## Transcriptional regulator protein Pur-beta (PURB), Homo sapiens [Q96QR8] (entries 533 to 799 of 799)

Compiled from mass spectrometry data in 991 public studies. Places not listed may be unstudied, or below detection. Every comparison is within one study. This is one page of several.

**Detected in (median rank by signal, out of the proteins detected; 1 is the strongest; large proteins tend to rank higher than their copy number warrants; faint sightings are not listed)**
- NALM-6 cells; rank 3800 of 8100 (1 study)
- GP2d cells; rank 3500 of 6700 (1 study)
- iPSC-derived neuronal cells; rank 3700 of 7600 (1 study)
- diffuse intrinsic pontine glioma cells; rank 2600 of 3800 (1 study)
- blood neutrophils; rank 2900 of 4500 (3 studies, 2300 to 3300)
- hESC-derived organoids; rank 3600 of 7200 (1 study)
- jejunal mucosa; rank 3500 of 6400 (1 study)
- proximal tubular epithelial cells; rank 3400 of 6400 (1 study)
- HFFF-TERT fibroblasts (Homo sapiens with Human betaherpesvirus 5); rank 3600 of 7000 (2 studies, 3100 to 4100)
- NCI-H929 cells; rank 4000 of 8500 (1 study)
- umbilical vein endothelial cells; rank 3300 of 5600 (4 studies, 1800 to 3800)
- iPSC-derived neurons; rank 3800 of 7500 (2 studies, 3500 to 4100)
- heart left ventricle; rank 3600 of 6800 (2 studies, 3200 to 4000)
- naive T cells; rank 3200 of 5400 (1 study)
- primary hepatocytes; rank 3200 of 5400 (2 studies, 2800 to 3600)
- embryoid bodies; rank 3700 of 7200 (1 study)
- colorectal adenoma; rank 3500 of 6300 (2 studies, 2400 to 4600)
- U251 cells; rank 3200 of 5400 (3 studies, 1800 to 3900)
- H9 embryonic stem cells; rank 3000 of 4600 (1 study)
- HepG2 cells; rank 3900 of 7700 (13 studies, middle half 3100 to 4000)
- leukemic stem/progenitor cells; rank 3900 of 7800 (1 study)
- jejunal enterocytes; rank 3500 of 6200 (1 study)
- RC-K8 cells; rank 3900 of 7800 (1 study)
- OCI-AML2 cells; rank 3000 of 4400 (1 study)
- N/TERT keratinocytes; rank 3000 of 4700 (1 study)
- HFF-1 cells; rank 3300 of 5400 (3 studies, 2300 to 3700)
- liver spheroids; rank 3400 of 5900 (1 study)
- HEK293T cells; rank 3600 of 6400 (25 studies, middle half 2900 to 4000)
- HBEC3-KT cells; rank 3100 of 4600 (1 study)
- carotid atherosclerotic plaque; rank 3000 of 4400 (1 study)
- fibroblasts (Homo sapiens with Murine respirovirus); rank 3900 of 7300 (1 study)
- OVSAHO cells; rank 3200 of 5000 (1 study)
- DLD-1 cells; rank 3700 of 6600 (5 studies, 2300 to 4500)
- Panc 10.05 cells; rank 3400 of 5500 (1 study)
- sperm; rank 3800 of 6800 (2 studies, 2800 to 4800)
- Kasumi-1 cells; rank 3300 of 5200 (2 studies, 2600 to 4100)
- ovarian clear cell carcinoma cells; rank 3600 of 6100 (1 study)
- A2780 cells; rank 4000 of 7600 (2 studies, 3500 to 4600)
- memory T cells; rank 3500 of 5500 (1 study)
- stem cell-derived islets; rank 3200 of 4700 (1 study)
- OCI-Ly1 cells; rank 4200 of 7900 (1 study)
- fibroblasts (Homo sapiens with human cytomegalovirus); rank 3800 of 6600 (1 study)
- BE(2)-C cells; rank 4000 of 7400 (1 study)
- SK-N-SH cells (Homo sapiens with Severe acute respiratory syndrome coronavirus 2); rank 3200 of 4600 (1 study)
- trophectoderm-like cells; rank 4400 of 8600 (1 study)
- HAP1 cells; rank 4100 of 7200 (7 studies, 3300 to 4900)
- Burkitt lymphoma tumor; rank 3300 of 4900 (1 study)
- cancer cell lines; rank 4000 of 6900 (2 studies)
- cholangiocytes; rank 4100 of 7500 (1 study)
- induced pluripotent stem cells; rank 4200 of 7800 (7 studies, 3000 to 5200)
- cultured adipocytes; rank 3700 of 6000 (1 study)
- NB4 cells; rank 3700 of 6000 (1 study)
- cancer-associated fibroblasts; rank 4000 of 6700 (2 studies, 3900 to 4000)
- CD8+ CAR-T cells; rank 3900 of 6400 (1 study)
- A673 cells; rank 3800 of 5900 (2 studies, 3500 to 4100)
- HCT116 cells; rank 4000 of 6700 (15 studies, middle half 3300 to 4300)
- iPSC-derived myoblasts; rank 3800 of 5700 (1 study)
- SW1463 cells; rank 4600 of 8600 (1 study)
- A549-ACE2 cells; rank 3800 of 5700 (1 study)
- A549 cells (Homo sapiens with Human adenovirus C serotype 5); rank 3800 of 5600 (1 study)
- pelvis; rank 3700 of 5400 (1 study)
- HUVEC-CS cells; rank 3900 of 5900 (1 study)
- Huh7 cells (Homo sapiens with SARS coronavirus); rank 4100 of 6500 (1 study)
- renal proximal tubular epithelial cells; rank 4400 of 7500 (1 study)
- renal proximal tubular epithelial cells (Homo sapiens with BK polyomavirus); rank 4400 of 7500 (1 study)
- A549-ACE2 cells (Homo sapiens with Severe acute respiratory syndrome-related coronavirus); rank 3900 of 5700 (1 study)
- Mono-Mac-6 cells; rank 4100 of 6000 (1 study)
- A549-hACE2 cells; rank 4300 of 6700 (1 study)
- EA.hy926 cells; rank 4700 of 7900 (2 studies, 4000 to 5400)
- OVCAR-8 cells; rank 4200 of 6000 (1 study)
- A549-hACE2 cells (Homo sapiens with Severe acute respiratory syndrome coronavirus 2); rank 4400 of 6700 (1 study)
- TEX cells; rank 4500 of 6800 (1 study)
- liver sinusoidal endothelial cells; rank 4500 of 6800 (1 study)
- induced neurons; rank 4800 of 7600 (3 studies, 2400 to 4800)
- jejunal enteroids; rank 4600 of 6700 (1 study)
- LS1034 cells; rank 5300 of 7900 (1 study)
- JJN-3 cells; rank 5700 of 8400 (1 study)

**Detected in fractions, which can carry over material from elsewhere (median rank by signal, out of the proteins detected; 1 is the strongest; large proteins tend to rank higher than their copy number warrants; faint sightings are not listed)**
- T-47D cells, extracellular vesicles; rank 99 of 690 (1 study)
- HAP1 cells, nucleus; rank 360 of 2400 (1 study)
- HEK293F cells, sucrose cushion pellet; rank 420 of 2000 (1 study)
- IMR-90 cells, soluble fraction; rank 990 of 7100 (1 study)
- hippocampus, RIPA buffer extract; rank 840 of 4200 (1 study)
- SW480 cells, culture medium; rank 960 of 5100 (1 study)
- U2OS cells, microtubule-enriched residue; rank 830 of 2800 (1 study)
- hippocampus, lysis buffer extract; rank 1100 of 4300 (1 study)
- Jurkat cells, extracellular vesicles; rank 1000 of 3600 (1 study)
- H1299 cells, nuclear inclusions; rank 970 of 3300 (1 study)
- MDA-MB-231 cells, nucleus; rank 1200 of 4600 (1 study)
- pancreatic cancer cell lines, culture medium; rank 1200 of 4100 (1 study)
- retina, RIPA buffer extract; rank 1300 of 4600 (1 study)
- engineered vascular tissue, ECM-enriched extract (guanidine); rank 1700 of 7800 (1 study)
- metastatic melanoma tissue, extracellular vesicles; rank 1600 of 6000 (1 study)
- glioblastoma cells, mitochondria-associated membranes; rank 1700 of 7500 (1 study)
- engineered vascular tissue, soluble extract; rank 1900 of 8100 (1 study)
- cerebral cortex, microvessels; rank 1600 of 6100 (1 study)
- angular gyrus, sarkosyl-insoluble fraction; rank 1900 of 7500 (1 study)
- HEK293T cells, microsomes; rank 1600 of 5600 (1 study)
- fibroblasts, organelles; rank 1800 of 6700 (1 study)
- fibroblasts, organelles (Homo sapiens with Murine respirovirus); rank 1800 of 6700 (1 study)

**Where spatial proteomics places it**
- nucleus; U2OS cells, NCI-H1975 cells, NCI-H2009 cells, NCI-H727 cells
- high-density nucleosol, including ribosome; HCC827 cells, MCF7 cells, NCI-H322 cells, U251 cells

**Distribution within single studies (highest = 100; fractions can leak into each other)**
- prostate cancer cell lines 100, central nervous system cancer cell lines 95, autonomic ganglia cancer cell lines 78, stomach cancer cell lines 73, down to haematopoietic and lymphoid cancer cell lines 38
- HCC70 cells 100, SK-BR-3 cells 98, HCC1187 cells 88, MCF7 cells 68, down to LCC2 cells 55
- SUM185PE cells 100, MDA-MB-468 cells 77, BT-549 cells 66, MDA-MB-231 cells 65, down to HCC1599 cells 46
- foreskin fibroblasts 100, embryoid bodies 54, induced pluripotent stem cells 41
- foreskin fibroblasts 100, embryoid bodies 59, embryonic stem cells 45
- foreskin fibroblasts 100, embryoid bodies 51, embryonic stem cells 47
- SK-MEL-3 cells 100, RPMI-7951 cells 83, G-361 cells 62, A375 cells 58, down to SH-4 cells 13
- CAL-33 cells 100, SK-N-AS cells 70, Jurkat cells 25, HEK293T cells 15
- U2OS cells 100, RPE1 cells 70, HCT116 cells 22, HEK293T cells 20
- SNU-387 cells 100, PH5CH hepatocytes 67, Hep3B cells 62, SNU-182 cells 55, down to Huh7 cells 14
- SK-MEL-2 cells 100, SK-MEL-147 cells 80, NCI-H1975 cells 80, BLM cells 79, down to Jurkat cells 39
- MIA PaCa-2 cells 100, SW1990 cells 73, AsPC-1 cells 62, HPAC cells 53, down to Panc 10.05 cells 31
- SNU-387 cells 100, PH5CH cells 67, Hep3B cells 63, PH5CH-LTm cells 59, down to Huh7 cells 14
- NCI-H1975 cells culture medium 100, NCI-H23 cells culture medium 66, NCI-H1437 cells culture medium 41
- GIN31 cells 100, GIN28 cells 90, GIN8 cells 59, astrocytes 47
- GIN31 cells membranes 100, GIN28 cells membranes 88, GIN8 cells membranes 73, astrocytes membranes 39
- pancreatic stellate cells 100, PANC-1 and stellate cell co-culture 37, PANC-1 cells 29
- CaOV3 cells 100, KURAMOCHI cells 40, ES-2 cells 35, NIH:OVCAR-3 cells 34, down to A2780 cells 10
- fractions of HEK293T cells: microsomes 100, SEC61b-positive ER membrane vesicles 59, whole 41
- fractions of MDA-MB-231 cells: large extracellular vesicles 100, small extracellular vesicles 41, blebbisomes 35, motile vesicles 29

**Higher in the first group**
- human 22Rv1 prostate cancer cells | PeS-9 (4 µM, 48 h) vs DMSO vehicle | 1.6× (n=3)
- human A375 melanoma cells | vemurafenib (24 h) vs untreated | 1.6× (n=3)
- human A549 cells | PR8 wild-type influenza A virus infection vs mock | 1.6× (n=6)
- extracellular vesicles isolated from human amniotic fluid | term vs second trimester gestation | 2.6× (n=6)
- chromatin fraction of human BLaER1 cells | 24 h after induction vs uninduced, both DMSO vehicle | 1.8× (n=3)
- human BT-549 breast cancer cells vs human MCF-10A breast epithelial cells | BT-549 triple-negative breast cancer cells vs non-tumorigenic MCF-10A cells | 2.7× (n=9)
- human Calu-3 cells | SARS-CoV-2 infection (24 h) vs mock | 1.4× (n=3)
- brain microvessels isolated from post-mortem human cortex | development group (neonates and infants) vs children and adults | 1.7× (n=10)
- human cerebral organoids derived from stem cells | day 43 vs day 0 of differentiation | 1.4× (n=4)
- 10-week cortical organoids differentiated from human induced pluripotent stem cells vs human induced pluripotent stem cells (UCLiOO017-A-1 line) | cortical organoids (IDMA medium) vs undifferentiated iPSCs | 8.8× (n=3)
- 10-week cortical organoids differentiated from human induced pluripotent stem cells vs human induced pluripotent stem cells (UCLiOO017-A-1 line) | cortical organoids (BrainPhys medium) vs undifferentiated iPSCs | 5.8× (n=3)
- cultured human cells (FamB set) | Torin vs DMSO | 1.3× (n=4)
- cultured human cells | FBL knockdown vs scrambled control, 48 h | 1.3× (n=3)
- human neocortex-derived neuroepithelial stem cell cultures | 30 days of differentiation vs undifferentiated stem cells | 1.6× (n=3)
- human neocortex-derived neuroepithelial stem cell cultures | 60 days of differentiation vs undifferentiated stem cells | 2.1× (n=3)
- human neocortex-derived neuroepithelial stem cell cultures | 90 days of differentiation vs undifferentiated stem cells | 2.5× (n=3)
- human neocortex-derived neuroepithelial stem cell cultures | 120 days of differentiation vs undifferentiated stem cells | 2.7× (n=2)
- human HCT-116 colon cancer cells | CB039 (24 h) vs DMSO | 1.5× (n=4)
- human HEK293 cells | COX6B1 knockout vs wild type | 2× (n=3)
- human HEK293 cells | ATP5F1B knockout vs wild type | 1.9× (n=3)
- human HEK293 cells | SDHA knockout vs control | 1.8× (n=3)
- human HEK293 wild-type cells | hypoxia (1% O2, 1 week) vs normoxia (21% O2) | 1.6× (n=3)
- human HEK293T cells | OX40L overexpression vs wild type | quantified only in OX40L cells (n=4)
- immature hepatocytes (day 16 of differentiation) derived from human embryonic stem cells | HNF4A DNA-binding domain deletion vs wild type, at day 16 | 2× (n=4)
- human HT29 colorectal cancer cells | PHD2 and GSTP1 double knockout vs control | 2.4× (n=3)
- human imBMEP-A immortalized bone marrow erythroid progenitor cells | day 7 vs day 0 of differentiation | 2.6× (n=8)
- induced hepatocytes differentiated from human iPSCs in culture vs human induced pluripotent stem cells | induced hepatocytes vs iPSCs, both control | 1.8× (n=5)
- H9 human embryonic stem cells differentiating into induced neurons by NGN2 induction | day 8 vs day 0 of neuronal differentiation | 1.3× (n=2)
- H9 human embryonic stem cells differentiating into induced neurons by NGN2 induction | day 10 vs day 0 of neuronal differentiation | 1.3× (n=2)
- H9 human embryonic stem cells differentiating into induced neurons by NGN2 induction | day 12 vs day 0 of neuronal differentiation | 1.4× (n=2)
- human iPSC-derived cells carrying doxycycline-inducible NGN2, cultured feeder-free | day 14 of neuronal induction vs undifferentiated iPSCs | 1.6× (n=3)
- human induced pluripotent stem cells differentiated into keratinocytes in culture | day 17 of differentiation vs day 0 | 1.6× (n=5)
- human KOLF2.1J iPSCs differentiated into neurons in culture | day 10 of neuronal differentiation vs undifferentiated iPSCs | 2.1× (n=5)
- human Ff-I01 iPSCs differentiated into hepatocyte-like cells in 2D culture | day 4 of differentiation vs day 0 iPSCs | 1.7× (n=2)
- human Ff-I01 iPSCs differentiated into hepatocyte-like cells in 2D culture | day 7 of differentiation vs day 0 iPSCs | 1.7× (n=3)
- human Ff-I01 iPSCs differentiated into hepatocyte-like cells in 2D culture | day 9 of differentiation vs day 0 iPSCs | 2× (n=3)
- human Ff-I01 iPSCs differentiated into hepatocyte-like cells in 2D culture | day 11 of differentiation vs day 0 iPSCs | 1.9× (n=3); this study has 3 more such comparisons
- human K029A melanoma cells | chronic BRAF-inhibitor resistant vs parental, both DMSO-treated | 1.8× (n=3)
- immortalized human KM155C25 skeletal muscle satellite cells | differentiation day 1 (24 h) vs proliferating myoblasts (day -1) | 1.3× (n=3)
- immortalized human KM155C25 skeletal muscle satellite cells | differentiation day 2 (48 h) vs proliferating myoblasts (day -1) | 1.4× (n=3)
- immortalized human KM155C25 skeletal muscle satellite cells | differentiation day 3 (72 h) vs proliferating myoblasts (day -1) | 1.4× (n=3)
- immortalized human KM155C25 skeletal muscle satellite cells | differentiation day 4 (96 h) vs proliferating myoblasts (day -1) | 1.5× (n=3)
- left ventricular myocardial tissue of human adults | aortic valve stenosis vs mitral valve regurgitation | 1.5× (n=17)
- liver tissue from patients with hepatocellular carcinoma | hepatocellular carcinoma tumor vs adjacent non-tumor tissue | 2.3× (n=124)
- liver tissue of hepatocellular carcinoma patients | hepatocellular carcinoma tumor vs matched adjacent non-tumor tissue | 1.9× (n=8)
- human MCF10A cells | TGF-β1 (10 days) vs untreated | 1.3× (n=2)
- human MDA-MB-231 breast cancer cells vs human MCF-10A breast epithelial cells | MDA-MB-231 triple-negative breast cancer cells vs non-tumorigenic MCF-10A cells | 2× (n=9)
- human MDA-MB-231 breast cancer cells | wild-type CXCR4 overexpression vs control | 1.6× (n=3)
- WHO grade I meningioma tumour tissue from patients | formalin-fixed paraffin-embedded vs fresh frozen preservation | 1.8× (n=8)
- human MO3.13 oligodendroglial cell line | PMA (96 h) vs untreated | 1.9× (n=3)
- human MO3.13 oligodendroglial cell line | PMA vs untreated | 1.6× (n=3)
- primary human myotubes differentiated in culture from skeletal muscle myoblasts in serum-free medium | day 10 vs day 1 of differentiation, without IGF1 | 1.8× (n=4)
- hSYN1::dTomato-positive cells FACS-sorted from telencephalic organoids grown from human H9 dual reporter stem cells | day 120 vs day 40 in hSYN1::dTomato+ neurons | 1.7× (n=3)
- human PaTu-8902 pancreatic cancer cells | 5 uM brequinar (7 days) vs DMSO | 2× (n=3)
- human RD embryonal rhabdomyosarcoma cells | STAU1 knockdown vs control | 1.8× (n=3)
- skin tape strips from adults with moderate-to-severe atopic dermatitis, abrocitinib arm | abrocitinib 4 weeks vs before treatment, lesional skin | 2× (n=11)
- human SK-N-SH neuroblastoma cells | West Nile virus infection vs mock | 1.6× (n=3)
- human SUM159 breast cancer cells | MZ1-resistant vs parental | 1.5× (n=4)
- PMA-differentiated human THP-1 macrophages vs human THP-1 cells | PMA-differentiated M0 macrophages vs undifferentiated THP-1 monocytes | 3.8× (n=3)
- human U1 promonocytic cells latently infected with HIV-1 | DON plus prostratin vs untreated | 1.4× (n=3)
- human U-2 OS osteosarcoma cells | CPSF6 knockdown vs non-silencing control, both at 37 °C | 2.9× (n=4)
- human U-2 OS osteosarcoma cells | CPSF6 knockdown vs non-silencing control, both at 32 °C | 1.7× (n=4)
- human U-2 OS osteosarcoma cells | CPSF6 knockdown vs non-silencing control, both at 39 °C | 2.9× (n=4)
- human U937 promonocytic cells | DON plus prostratin vs untreated | 1.3× (n=3)

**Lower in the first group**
- migrasomes purified from human 786-O renal carcinoma cells | ITM2B knockdown vs control | 1.6× (n=3)
- human HCT116 colorectal cancer cells | BRG1 knockout after 8 months vs early time point | 1.8× (n=2)
- human Flp-In T-REx HEK293 cells inducibly expressing V5-FLAG-tagged GCase or empty vector | E326K GCase overexpression vs empty vector | 1.3× (n=2)
- human HEK293T cells | MG132 vs DMSO in complete medium | 1.5× (n=4)
- human Hs578T breast cancer cells | CD44 siRNA knockdown vs control | 1.3× (n=3)
- human HT-1080 fibrosarcoma cells | miR-940 overexpression vs control pre-miR transfection | 1.7× (n=4)
- human induced pluripotent stem cells 201B7 vs human dermal fibroblasts HDF1388 in culture | iPSC 201B7 vs parental dermal fibroblasts | 2.5× (n=3)
- human induced pluripotent stem cell-derived retinal pigment epithelium monolayers | 48 h after enzymatic dissociation vs undissociated monolayer | 1.3× (n=3)
- human SH-SY5Y neuroblastoma cells | differentiated vs undifferentiated, wild type | 1.5× (n=3)
- full-thickness skin biopsies from leg wounds of healthy older adults | 7 days after wounding vs 1 day after wounding | 1.4× (n=14)
- human SW620 colorectal adenocarcinoma cells vs human SW480 colorectal adenocarcinoma cells | SW620 vs SW480 cells | 1.5× (n=3)
- tissue-engineered human veins | reconditioning with whole blood vs decellularized | 1.4× (n=15)

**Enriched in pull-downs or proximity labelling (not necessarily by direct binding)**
- immunoprecipitates from human chronic lymphocytic leukemia cells vs immunoprecipitates from human B-cell lysates | TCL1A antibody pull-down vs IgG isotype control | quantified only in CLL TCL1A IP (n=3)
- Sid-bait resin pull-downs from human cultured cells | Sid bait pull-down vs resin without bait, untreated cells | quantified only in untreated, Sid (n=3)
- His-tag pull-downs from cultured human cells | His-VAPA pull-down vs His-GFP alone | 2.5× (n=4)
- streptavidin bead pull-downs from lysates of differentiated human KM571 muscle cells | LNA phosphorothioate SSO pull-down vs beads alone | 8.8× (n=3)
- streptavidin bead pull-downs from lysates of differentiated human KM571 muscle cells | 2'MOE phosphorothioate SSO pull-down vs beads alone | 17× (n=3)
- streptavidin bead pull-downs from lysates of differentiated human KM571 muscle cells | tcDNA phosphorothioate SSO pull-down vs beads alone | 15× (n=3)
- streptavidin bead pull-downs from lysates of differentiated human KM571 muscle cells | tcDNA TSB-C1 pull-down vs beads alone | 8.5× (n=3)
- streptavidin bead pull-downs from lysates of differentiated human KM571 muscle cells | tcDNA TSB-T3 pull-down vs beads alone | 11× (n=3)
- BioID streptavidin pull-downs of BirA*-GR from human Flp-In T-REx 293 cells vs streptavidin pull-downs of BirA* control from human Flp-In T-REx 293 cells | BirA*-GR pull-down vs BirA* alone, both with dexamethasone | 5.5× (n=2)
- biotinylated DNA pull-downs from nuclear extracts of human glioblastoma stem cells | IQGAP3 promoter region 1 DNA pull-down vs control pull-down | 26× (n=2)
- biotinylated DNA pull-downs from nuclear extracts of human glioblastoma stem cells | IQGAP3 promoter region 2 DNA pull-down vs control pull-down | 24× (n=2)
- anti-IGF2BP3 or control IgG immunoprecipitates from human HCT116 cells | anti-IGF2BP3 pull-down vs control IgG, tunicamycin | quantified only in IGF2BP3 tunicamycin (n=3)
- anti-GFP pull-downs from human HEK293 cells expressing ZCCHC4-GFP vs anti-GFP pull-downs from human HEK293 cells expressing GFP | ZCCHC4-GFP pull-down vs GFP alone | quantified only in ZCCHC4-GFP (n=6)
- Strep-tag pull-downs from human HEK293 cells | One-STrEP-LGP2 pull-down vs One-STrEP-Cherry pull-down | quantified only in LGP2 bait (n=3)
- poly(A) RNA-bound proteins from mitochondria isolated from 4-thiouridine-labelled human HEK293e cells | UV crosslinked vs non-crosslinked | 26× (n=6)
- pull-downs with recombinant AMP-Rlig1 from lysates of human HEK293 Rlig1-knockout cells vs pull-downs with beads alone from lysates of human HEK293 Rlig1-knockout cells | AMP-Rlig1 pull-down vs bead control, menadione-treated cells | 5.7× (n=3)
- pull-downs with recombinant K57A-Rlig1 from lysates of human HEK293 Rlig1-knockout cells vs pull-downs with beads alone from lysates of human HEK293 Rlig1-knockout cells | K57A-Rlig1 pull-down vs bead control, menadione-treated cells | 3.3× (n=3)
- anti-GFP co-IPs from human HEK293T cells expressing eGFP-tagged proteins | wild-type eGFP-FUS co-IP vs FLAG-eGFP control co-IP | quantified only in WT FUS (n=3)
- anti-FLAG pull-downs from human HEK293T cells | FLAG-TTC30B pull-down vs untagged Cas9 control pull-down | quantified only in FLAG-TTC30B (n=6)
- anti-FLAG pull-downs from human HEK293T cells, serum starved for 16 h | FLAG-TTC30B pull-down vs untagged control | quantified only in FLAG-TTC30B (n=6)
- streptavidin-bead pull-downs from human HEK293T cell lysate | nucleosome pull-down vs empty beads | 23× (n=3)
- streptavidin-bead pull-downs from human HEK293T cell lysate | chromatosome (unmodified H1.2) pull-down vs empty beads | 18× (n=3)
- anti-dsRNA antibody pull-downs from human HEK293T cell lysate | K1 anti-dsRNA antibody pull-down vs control | 4.5× (n=4)
- streptavidin bead pull-downs from human HEK293T cell lysate | biotin-poly(I:C) pull-down vs control beads | 47× (n=4)
- lysates of interferon-treated, differentiated HBV-replicating HepG2H1.3 cells, pulled down with streptavidin beads | single-stranded DNA oligomer 033 pull-down vs beads only | 160× (n=4)
- lysates of interferon-treated, differentiated HBV-replicating HepG2H1.3 cells, pulled down with streptavidin beads | single-stranded DNA oligomer 034 pull-down vs beads only | 370× (n=4)
- lysates of interferon-treated, differentiated HBV-replicating HepG2H1.3 cells, pulled down with streptavidin beads | single-stranded DNA oligomer 035 pull-down vs beads only | 500× (n=4)
- lysates of interferon-treated, differentiated HBV-replicating HepG2H1.3 cells, pulled down with streptavidin beads | double-stranded DNA oligomer 034 pull-down vs beads only | 150× (n=4)
- anti-AAK1 immunoprecipitates from human hTERT RPE1 cells | anti-AAK1 IP from wild-type vs AAK1 knockout cells | 7.7× (n=4)
- streptavidin bead pull-downs from lysate of human INA-6 myeloma cells | probe BG135 pull-down vs control beads | 2.3× (n=3)
- anti-GFP pull-downs from human iPSC-derived neurons | wild-type FUS-eGFP pull-down vs untargeted control pull-down | quantified only in FUS WT (n=3)
- anti-GFP pull-downs from human iPSC-derived neurons | P525L FUS-eGFP pull-down vs untargeted control pull-down | quantified only in FUS P525L (n=3)
- StcE E447D mucin pull-downs from human K562 leukemia cell lysate vs human K562 leukemia cell lysate | StcE E447D pull-down vs unenriched lysate | 14× (n=3)
- RNA pull-downs from differentiated primary human skeletal muscle myotubes | TMEM9B-AS1 RNA pull-down vs negative control RNA pull-down | 12× (n=3)
- streptavidin bead pull-downs from human ovarian cancer epithelial cell lysate | vA-202 lncRNA pull-down vs beads-only control | quantified only in vA-202 RNA (n=3)
- anti-RFP pull-downs from human SH-SY5Y cells expressing ORF57::mCherry vs anti-RFP pull-downs from human SH-SY5Y cells expressing mCherry | ORF57::mCherry pull-down vs mCherry alone, untreated | 2.1× (n=4)
- anti-RFP pull-downs from human SH-SY5Y cells expressing ORF57::mCherry vs anti-RFP pull-downs from human SH-SY5Y cells expressing mCherry | ORF57::mCherry pull-down vs mCherry alone, both with 300 µM sodium arsenite for 90 min | 2.5× (n=4)

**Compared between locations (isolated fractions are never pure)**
- Homo sapiens CD4+ T cells | nucleus vs cytosol, resting cells | 1.5× lower (n=3)
- Homo sapiens CD4+ T cells | membrane/organelle fraction vs cytosol, resting cells | 1.6× lower (n=3)
- Homo sapiens | cultured fibroblasts vs cultured keratinocytes | 2.5× higher (n=5)
- conditioned medium of human DiFi colorectal cancer cells | supermeres vs extracellular vesicle pellet, 2D culture | 7.6× higher (n=3)
- conditioned medium of human DiFi colorectal cancer cells | exomeres vs extracellular vesicle pellet, 3D culture | 5× higher (n=3)
- conditioned medium of human DiFi colorectal cancer cells | supermeres vs extracellular vesicle pellet, 3D culture | 4.7× higher (n=3)
- Homo sapiens | fibroblasts vs iPSCs | 2.4× higher (n=3)
- Homo sapiens | foreskin fibroblasts vs H9 embryonic stem cells | 2.2× higher (n=3)
- Homo sapiens | foreskin fibroblasts vs HS980 embryonic stem cells | 2.1× higher (n=3)
- human HEK293T cells expressing cleavable epitope-tagged SEC61b | microsomes vs cell lysate | 2.3× higher (n=3)
- Homo sapiens | hepatic stellate cells vs hepatocytes | 6.6× higher (n=3)
- Homo sapiens | HepG2 cells vs PH5CH hepatocytes | 2.2× lower (n=3)
- Homo sapiens | HT-29 cells vs iPSCs | 2.2× higher (n=3)
- Homo sapiens | KURAMOCHI vs CAOV3 cells | 2.5× lower (n=6)
- Homo sapiens | hSYN1::dTomato+ neurons vs SOX2::EGFP+ progenitors at day 120 | 1.4× higher (n=3)
- Homo sapiens | PC3 vs 22RV1 cells, both vehicle controls in full medium | 1.7× lower (n=2)
- Homo sapiens | SCC-25 cells vs HSC-6 cells | 2.4× higher (n=3)

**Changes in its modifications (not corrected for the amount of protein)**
- S101 phosphorylation (Q96QR8): human OVCAR5 ovarian cancer cells | cisplatin for 24 h vs untreated, V5-CT45 cells | 1.6× lower (n=4)
- S101 phosphorylation (Q96QR8): human retinal pigment epithelial cells | okadaic acid vs untreated | 1.4× lower (n=3)
- S304 phosphorylation (Q96QR8): human cardiac organoids derived from pluripotent stem cells in culture | mavacamten vs DMSO control | quantified only in Mavacamten (n=4)
- S304 phosphorylation (Q96QR8): human retinal pigment epithelial cells | okadaic acid vs untreated | 1.4× lower (n=3)
- S304 phosphorylation (Q96QR8): human RPE-1 retinal pigment epithelial cells | DYRK1A(WT)-SFB overexpression vs parental | 1.4× higher (n=4)
- S304 phosphorylation (Q96QR8): human RPE-1 retinal pigment epithelial cells | kinase-dead DYRK1A(K188R)-SFB vs wild-type DYRK1A-SFB overexpression | 1.6× lower (n=4)
- S304 phosphorylation (Q96QR8): human skin-derived mast cells cultured from skin | SCF (30 min) vs untreated | 2× lower (n=3)
- S304 phosphorylation (Q96QR8): human skin-derived mast cells cultured from foreskin tissue | SCF (30 min) vs untreated | 2× lower (n=3)
- S304 phosphorylation (Q96QR8): human pluripotent stem cells differentiating into cerebral organoids | 8 days vs 0 min of differentiation | 1.3× higher (n=4)
- S304 phosphorylation (Q96QR8): orthotopic xenograft tumours of human HPAF-II pancreatic cancer cells in NSG mice | ETC-159 (56 h) vs vehicle | 3.1× higher (n=5)
- S6 phosphorylation (Q96QR8): human BT-474 cells | 10% serum (10 min) vs untreated | 2.2× lower (n=4)
- S6 phosphorylation (Q96QR8): human cardiac myocytes (HCM) in culture | 10% serum (10 min) vs untreated | 3.8× lower (n=4)
- S6 phosphorylation (Q96QR8): human MIA PaCa-2 pancreatic cancer cells | MRTX1257 (24 h) vs DMSO | 1.8× higher (n=4)
- S6 and/or S8 phosphorylation (Q96QR8): human foreskin fibroblast HFF-1 cells | monkeypox virus infection (24 h) vs mock | 1.5× higher (n=5)
- S8 phosphorylation (Q96QR8): human BT-474 cells | 10% serum (10 min) vs untreated | 2.2× lower (n=4)
- S8 phosphorylation (Q96QR8): human cardiac myocytes (HCM) in culture | 10% serum (10 min) vs untreated | 3.8× lower (n=4)